## Bos taurus Protein S100-A14 (S100A14)

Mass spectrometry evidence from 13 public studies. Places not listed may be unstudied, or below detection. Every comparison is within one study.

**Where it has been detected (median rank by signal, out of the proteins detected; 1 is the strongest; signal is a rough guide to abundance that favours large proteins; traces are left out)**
blastocyst [rank 290 of 2200 (2 studies, 240 to 340)]
MDBK cells [rank 920 of 3100 (1 study)]
MDBK cells (Bos taurus with Caprine alphaherpesvirus 1) [rank 1000 of 3100 (1 study)]
endometrial epithelial cells [rank 850 of 1700 (1 study)]
rumen epithelium [rank 1100 of 3000 (1 study)]
soft palate epithelial cells (Bos taurus with Foot-and-mouth disease virus) [rank 1200 of 2400 (1 study)]
anterior pituitary [rank 1500 of 3800 (1 study)]
testis [rank 1600 of 4400 (1 study)]
myoblasts [rank 2200 of 4800 (1 study)]
submandibular gland [rank 2000 of 3100 (1 study)]
arcuate nucleus [rank 2900 of 4300 (1 study)]

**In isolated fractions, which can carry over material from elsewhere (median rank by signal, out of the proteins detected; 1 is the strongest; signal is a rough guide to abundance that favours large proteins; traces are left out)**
rod outer segments, membranes [rank 130 of 2900 (1 study)]

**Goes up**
blastocyst vs 8-12 cell stage, in pools of 4 in vivo-developed embryos from Holstein donor cows: 4.7× (n=4)
conventional differentiation medium vs undifferentiated myoblasts in myoblast medium, in primary bovine myoblast lines derived from skeletal muscle and expanded in culture: 1.9× (n=2)